# Homo sapiens VPS18 (Vacuolar protein sorting-associated protein 18 homolog) (entries 1 to 229 of 689)

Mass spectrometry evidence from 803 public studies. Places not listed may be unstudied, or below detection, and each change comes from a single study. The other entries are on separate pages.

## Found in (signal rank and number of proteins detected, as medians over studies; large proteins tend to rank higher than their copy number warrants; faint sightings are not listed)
- high-grade glioma	no. 87 of 4600 (1 study)
- iPSC-derived neural stem cells	no. 180 of 1500 (1 study)
- iPSC-derived neural stem cells (Homo sapiens with Dengue virus)	no. 200 of 1500 (1 study)
- iPSC-derived midbrain progenitor cells	no. 430 of 6700 (1 study)
- iPSC-derived neural stem cells (Homo sapiens with Zika virus)	no. 220 of 1500 (1 study)
- LGG275 astrocytoma cells	no. 640 of 5300 (1 study)
- head and neck squamous cell carcinoma tumor	no. 860 of 9200 (1 study)
- MRC-5 cells (Homo sapiens with Simian adenovirus Y25 with Severe acute respiratory syndrome coronavirus 2)	no. 800 of 5900 (1 study)
- perirhinal cortex	no. 780 of 4900 (1 study)
- osteoblasts	no. 950 of 7100 (1 study)
- kidney organoids	no. 810 of 4200 (1 study)
- CA1 region of hippocampus	no. 930 of 5300 (1 study)
- TEX cells	no. 1100 of 6800 (1 study)
- D283 Med cells	no. 1300 of 9600 (1 study)
- HFFF2 cells (Homo sapiens with Human betaherpesvirus 5)	no. 1100 of 6800 (1 study)
- iPSC-derived neural cells	no. 1300 of 8300 (1 study)
- entorhinal cortex	no. 1000 of 4800 (1 study)
- K029A cells	no. 1200 of 6600 (1 study)
- pheochromocytoma cells	no. 920 of 3600 (1 study)
- C-33 A cells	no. 580 of 1400 (1 study)
- kidney tubular epithelial cells	no. 1500 of 9200 (1 study)
- HFFF2 cells	no. 1300 of 6700 (1 study)
- HFFF-TERT fibroblasts (Homo sapiens with Human betaherpesvirus 5)	no. 1400 of 7000 (2 studies, 1300 to 1400)
- LS174T cells	no. 1300 of 6000 (1 study)
- pleura	no. 1300 of 5500 (1 study)
- giant cell tumor of bone cells	no. 1500 of 7000 (1 study)
- prefrontal cortex	no. 1600 of 8500 (1 study)
- hepatic stellate cells	no. 1400 of 6400 (1 study)
- pancreatic neuroendocrine neoplasm	no. 1500 of 7000 (1 study)
- osteosarcoma cells	no. 1500 of 7100 (1 study)
- iPSC-derived microglia	no. 1500 of 6500 (3 studies, 620 to 2100)
- lung microvascular endothelial cells	no. 1300 of 4600 (1 study)
- medulloblastoma tumor	no. 1700 of 8300 (1 study)
- stem cell-derived cardiomyocyte aggregates	no. 1200 of 4000 (1 study)
- MEL202 R625G-DEG cells	no. 1700 of 7900 (1 study)
- U1 cells (Homo sapiens with Human immunodeficiency virus 1)	no. 1500 of 6400 (1 study)
- MNT-1 cells	no. 1500 of 5800 (2 studies, 1200 to 1700)
- MCF7 and T47D cells	no. 1700 of 7400 (1 study)
- visceral adipose tissue	no. 930 of 2300 (1 study)
- mesangial cells	no. 1600 of 6800 (1 study)
- microglia	no. 1700 of 7200 (1 study)
- retinal pigment epithelium	no. 1700 of 7100 (1 study)
- bronchoalveolar lavage fluid	no. 1400 of 4600 (1 study)
- A-498 cells	no. 1800 of 7400 (1 study)
- SK-MEL-28 cells	no. 2200 of 11000 (1 study)
- OCI-Ly1 cells	no. 1900 of 7900 (1 study)
- 1BR3-hTERT cells	no. 1800 of 7400 (1 study)
- DLD-1 cells	no. 2000 of 8900 (3 studies, 850 to 3000)
- Panc-1 cells	no. 1700 of 6600 (5 studies, 1400 to 4700)
- CD4+ CAR-T cells	no. 1500 of 5100 (1 study)
- iPSC-derived neuronal cells	no. 1900 of 7600 (1 study)
- brain organoids (Homo sapiens with Oropouche virus)	no. 1600 of 5200 (1 study)
- BT-20 cells	no. 2000 of 8100 (1 study)
- skin fibroblasts	no. 1500 of 4500 (5 studies, 1100 to 4600)
- liver metastasis	no. 1900 of 7000 (1 study)
- kidney cortex	no. 1700 of 6200 (1 study)
- NB1 cells	no. 2000 of 8300 (2 studies, 1200 to 2800)
- limbal epithelial stem cells	no. 1400 of 4100 (1 study)
- monocytes (Homo sapiens with Zika virus)	no. 1200 of 2800 (1 study)
- IMR-90 cells	no. 1900 of 7500 (1 study)
- brain	no. 1700 of 5700 (2 studies, 1600 to 1800)
- umbilical vein endothelial cells	no. 1700 of 5900 (3 studies, 1100 to 2400)
- blood neutrophils	no. 1400 of 3900 (8 studies, middle half 1200 to 1600)
- Ewing sarcoma cells	no. 1900 of 7300 (1 study)
- medulloblastoma	no. 2000 of 7700 (2 studies, 1700 to 2300)
- induced neurons	no. 2000 of 7600 (3 studies, 1600 to 2700)
- ovarian clear cell carcinoma cells	no. 1800 of 6100 (1 study)
- placenta barrier model	no. 1900 of 7000 (1 study)
- KBM-7 cells	no. 2000 of 7500 (1 study)
- Tig120 fibroblasts	no. 1300 of 3500 (1 study)
- melanoma	no. 1900 of 7300 (3 studies, 1500 to 3100)
- Purkinje cells	no. 1300 of 3400 (1 study)
- endothelial colony forming cells	no. 2100 of 8300 (1 study)
- brainstem	no. 1500 of 4000 (1 study)
- cardiac endothelial cells	no. 2100 of 8400 (1 study)
- cultured adipocytes	no. 1800 of 6000 (1 study)
- macrophages	no. 1400 of 3600 (2 studies, 1300 to 1400)
- NALM-6 cells	no. 2100 of 8100 (1 study)
- sperm	no. 1900 of 6800 (2 studies, 1400 to 2400)
- tumor	no. 1800 of 6200 (1 study)
- iPSC-derived cardiomyocytes	no. 2200 of 8800 (2 studies, 840 to 3500)
- liver sinusoidal endothelial cells	no. 1900 of 6800 (1 study)
- fibroblasts (Homo sapiens with Murine respirovirus)	no. 2000 of 7300 (1 study)
- differentiated neural progenitor cells	no. 1800 of 5900 (1 study)
- sputum	no. 1200 of 2600 (1 study)
- fibroblasts	no. 2000 of 7300 (3 studies, 1600 to 4100)
- exocrine pancreas parenchyma	no. 1800 of 5900 (1 study)
- bone marrow mesenchymal stem cells	no. 1800 of 5500 (2 studies, 1300 to 2200)
- fibroblasts (Homo sapiens with Human betaherpesvirus 5)	no. 2000 of 6900 (1 study)
- TIG-3 cells	no. 1900 of 6700 (1 study)
- monocyte-derived macrophages	no. 1500 of 3900 (8 studies, middle half 1200 to 1900)
- MRC-5 cells	no. 1600 of 4700 (2 studies, 810 to 2500)
- HUVEC	no. 2100 of 7500 (4 studies, 2000 to 2300)
- CHP-212 cells	no. 1100 of 1900 (1 study)
- mature monocyte-derived dendritic cells (Homo sapiens with human herpesvirus 2)	no. 1500 of 3800 (1 study)
- lung endothelial cells	no. 2200 of 8500 (1 study)
- HL-60 cells	no. 1800 of 5700 (3 studies, 1500 to 3100)
- mature monocyte-derived dendritic cells	no. 1500 of 3800 (1 study)
- pericytes	no. 2000 of 6500 (1 study)
- midbrain organoids	no. 1900 of 6300 (1 study)
- blood outgrowth endothelial cells	no. 2200 of 8300 (1 study)
- iPSC-derived neurons	no. 2000 of 6800 (6 studies, 1400 to 3800)
- UPMD2 cells	no. 1400 of 3200 (1 study)
- iPSC-derived retinal pigment epithelium	no. 2100 of 7600 (1 study)
- circulating osteoprogenitor cells	no. 1300 of 2900 (1 study)
- vertebra bone marrow	no. 1900 of 5400 (1 study)
- pancreatic tumor	no. 2300 of 8200 (2 studies, 1900 to 2600)
- endothelial cells	no. 1700 of 4300 (1 study)
- lymphoma cell lines	no. 2400 of 9100 (1 study)
- AML blasts	no. 1900 of 5800 (2 studies, 1700 to 2100)
- kidney endothelial cells	no. 2400 of 8500 (1 study)
- fibroblasts (Homo sapiens with human cytomegalovirus)	no. 2100 of 6600 (1 study)
- valve interstitial cells	no. 2200 of 7600 (1 study)
- BJ fibroblasts	no. 1300 of 2500 (1 study)
- CD34+ hematopoietic stem/progenitor cells	no. 2100 of 7000 (1 study)
- iPSC-derived endothelial cells	no. 2100 of 6700 (1 study)
- Hep3B2.1-7 cells	no. 2100 of 6600 (1 study)
- brain endothelial cells	no. 2400 of 8500 (1 study)
- esophagus	no. 1800 of 4600 (4 studies, 410 to 2400)
- T47D cells	no. 2000 of 5700 (4 studies, 1400 to 2400)
- liver endothelial cells	no. 2400 of 8400 (1 study)
- pelvis bone marrow	no. 1900 of 5500 (1 study)
- cortical organoids	no. 1800 of 4900 (4 studies, 1400 to 2000)
- skeletal muscle myotubes	no. 1500 of 3300 (1 study)
- DAOY cells	no. 2000 of 5900 (2 studies, 1800 to 2200)
- blood platelets	no. 1600 of 3700 (2 studies, 1300 to 1800)
- pancreas	no. 2100 of 6200 (3 studies, 1000 to 2600)
- HFFF-TERT fibroblasts (Homo sapiens with human cytomegalovirus)	no. 2000 of 5800 (1 study)
- MAST109 cells	no. 2500 of 8700 (1 study)
- A549-hACE2 cells (Homo sapiens with Severe acute respiratory syndrome coronavirus 2)	no. 2200 of 6700 (1 study)
- low-grade serous ovarian cancer cells	no. 1500 of 3400 (1 study)
- iPSC-derived cardioids	no. 1800 of 4600 (1 study)
- mesenchymal stem cells	no. 1800 of 4800 (4 studies, 1500 to 2600)
- HaCaT cells (Homo sapiens with Human alphaherpesvirus 1)	no. 2000 of 5800 (1 study)
- A549-hACE2 cells	no. 2200 of 6700 (1 study)
- pancreatic stroma	no. 2000 of 5300 (1 study)
- VCaP cells	no. 2200 of 7100 (1 study)
- JeKo-1 cells	no. 2000 of 5500 (1 study)
- HT-29 cells	no. 2400 of 8300 (4 studies, 790 to 3300)
- pancreatic islets	no. 2000 of 5800 (2 studies, 1900 to 2200)
- aortic endothelial cells	no. 2100 of 6100 (2 studies, 1800 to 2400)
- monocyte-derived mature dendritic cells (Homo sapiens with Human alphaherpesvirus 2)	no. 1700 of 3900 (1 study)
- glioblastoma cells	no. 2300 of 7200 (3 studies)
- chronic lymphocytic leukemia cells	no. 1700 of 4000 (2 studies, 1300 to 2100)
- monocyte-derived mature dendritic cells	no. 1700 of 3900 (1 study)
- KCNR cells	no. 2600 of 8700 (1 study)
- neutrophils	no. 1500 of 3100 (4 studies, 1500 to 1800)
- MUTZ-3 cells	no. 1800 of 4200 (1 study)
- iPSC-derived macrophages	no. 1900 of 4500 (4 studies, 1300 to 2100)
- TT cells	no. 2500 of 8100 (1 study)
- cancer-associated fibroblasts	no. 2300 of 6700 (2 studies, 2200 to 2300)
- SEM cells	no. 2500 of 8100 (1 study)
- telencephalic organoids	no. 2100 of 5900 (1 study)
- lung	no. 2400 of 7300 (4 studies, 2000 to 3500)
- Huh7 cells (Homo sapiens with MERS coronavirus)	no. 2300 of 6900 (1 study)
- cancer cell lines	no. 2300 of 6900 (2 studies, 1900 to 2700)
- SW1710 cells	no. 1400 of 2500 (1 study)
- adrenal gland	no. 2300 of 6900 (2 studies, 1900 to 2800)
- exocrine pancreas	no. 2300 of 6700 (1 study)
- dermal lymphatic endothelial cells	no. 1900 of 4600 (1 study)
- kidney tubulointerstitium	no. 2300 of 6800 (1 study)
- UPMM2 cells	no. 1500 of 3000 (1 study)
- testis	no. 1800 of 3900 (2 studies, 890 to 2600)
- synovial membrane	no. 2400 of 7000 (1 study)
- cardiac microtissue	no. 1600 of 3300 (1 study)
- HaCaT cells	no. 2600 of 8400 (3 studies, 2100 to 2600)
- Caco-2 cells (Homo sapiens with Severe acute respiratory syndrome coronavirus 2)	no. 2300 of 6300 (2 studies, 2100 to 2400)
- HCCLM3 cells	no. 2200 of 5800 (1 study)
- neurons	no. 2200 of 5800 (1 study)
- Mast97 cells	no. 2700 of 8700 (1 study)
- patient-derived tumoroids	no. 2300 of 6600 (1 study)
- LS1034 cells	no. 2600 of 7900 (1 study)
- brain microvascular endothelial cells	no. 2000 of 4900 (5 studies, 1300 to 3100)
- lentoid bodies	no. 2700 of 8700 (1 study)
- PC-3 cells	no. 2200 of 5800 (10 studies, middle half 1700 to 3100)
- subcutaneous adipose tissue	no. 1800 of 3900 (3 studies, 610 to 3600)
- BT-549 cells	no. 2400 of 7000 (3 studies, 2200 to 3100)
- iPSC-derived astrocytes	no. 2400 of 6800 (4 studies, 2200 to 2900)
- foreskin fibroblasts	no. 2100 of 5100 (2 studies, 1500 to 2700)
- BJ-5ta cells	no. 2300 of 6400 (1 study)
- double-positive cells	no. 2200 of 5800 (1 study)
- PL-21 cells	no. 2200 of 5700 (1 study)
- synovial fibroblasts	no. 2300 of 6000 (1 study)
- SNU-423 cells	no. 2400 of 6600 (1 study)
- pericytes (Homo sapiens with Human immunodeficiency virus 1 with Severe acute respiratory syndrome coronavirus 2)	no. 2400 of 6500 (1 study)
- NCI-H1568 cells	no. 2500 of 7200 (1 study)
- CD4+CCR6+ T cells	no. 2100 of 5000 (1 study)
- pericytes (Homo sapiens with Severe acute respiratory syndrome coronavirus 2)	no. 2400 of 6500 (1 study)
- Jurkat cells	no. 2400 of 6700 (12 studies, middle half 2100 to 3000)
- UPMM3 cells	no. 1700 of 3200 (1 study)
- RC-K8 cells	no. 2700 of 7800 (1 study)
- carotid atherosclerotic plaque	no. 2000 of 4400 (1 study)
- LNCaP AI cells	no. 2500 of 6700 (1 study)
- iPSC-derived dopaminergic neurons	no. 2800 of 8800 (1 study)
- monocytes	no. 1800 of 3400 (2 studies, 1200 to 2300)
- A2780 cells	no. 2600 of 7600 (2 studies, 2500 to 2800)
- peripheral blood leukemia cells	no. 2300 of 5600 (3 studies, 2200 to 2300)
- Kasumi-1 cells	no. 2000 of 4500 (3 studies, 1900 to 2400)
- cervical squamous cell carcinoma cells	no. 2400 of 6300 (1 study)
- bone marrow plasma cells	no. 2400 of 5900 (1 study)
- articular chondrocytes	no. 2600 of 7200 (1 study)
- MOLM-13 cells	no. 2700 of 7600 (2 studies, 2500 to 2800)
- HFFF-TERT fibroblasts	no. 2500 of 6900 (2 studies, 2000 to 3100)
- ReN-derived astrocytes	no. 1500 of 2300 (1 study)
- Ramos cells	no. 2500 of 6600 (3 studies, 1900 to 3100)
- SH-SY5Y cells	no. 2700 of 7500 (12 studies, middle half 2300 to 3000)
- cultured cancer cells	no. 2800 of 8300 (1 study)
- monocyte-derived mature dendritic cells (Homo sapiens with Human alphaherpesvirus 1)	no. 1900 of 3900 (1 study)
- T24 cells	no. 2700 of 7700 (2 studies, 2000 to 3400)
- glioma stem cells	no. 2900 of 8500 (2 studies, 1800 to 3900)
- NB4 cells	no. 2200 of 4900 (2 studies, 1700 to 2700)
- memory T cells	no. 2300 of 5500 (1 study)
- breast tumor	no. 2300 of 5400 (2 studies, 2100 to 2500)
- temporal cortex	no. 2200 of 4800 (2 studies, 2100 to 2300)
- WM239A cells	no. 2700 of 7200 (1 study)
- hippocampal graft (Homo sapiens with Mus musculus)	no. 2700 of 7600 (1 study)
- JJN-3 cells	no. 2900 of 8400 (1 study)
- 92-1 cells	no. 1700 of 2900 (1 study)
- low-density neutrophils	no. 1800 of 3100 (1 study)
- N/TERT-1 keratinocytes	no. 2600 of 6900 (1 study)
- iris	no. 1700 of 2800 (1 study)
- RKO cells	no. 2700 of 7000 (5 studies, 2300 to 3300)
- colon goblet cells	no. 2600 of 6800 (1 study)
- UM-UC-3 cells	no. 2300 of 5200 (1 study)
- HFFF-TERT fibroblasts (Homo sapiens with Vaccinia virus)	no. 2600 of 6900 (2 studies, 1900 to 3400)
- heart left ventricle	no. 2400 of 5500 (3 studies, 1600 to 2600)
- GAMG cells	no. 2700 of 7000 (2 studies, 2600 to 2700)
- intestine	no. 1600 of 2600 (1 study)
- MV4-11 cells	no. 2700 of 7000 (4 studies, 2400 to 3300)